Sus scrofa SIRT1 sirtuin 1

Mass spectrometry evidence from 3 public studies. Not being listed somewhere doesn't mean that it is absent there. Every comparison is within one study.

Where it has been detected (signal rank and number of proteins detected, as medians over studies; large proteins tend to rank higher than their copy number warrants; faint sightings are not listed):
- right ventricle  no. 660 of 5000 (1 study)
- left ventricle  no. 890 of 5000 (1 study)
- granulosa cells  no. 1300 of 4300 (1 study)
- left atrium  no. 2400 of 5200 (1 study)
- pancreatic ductal organoids  no. 3900 of 8300 (1 study)
- right atrium  no. 3400 of 5200 (1 study)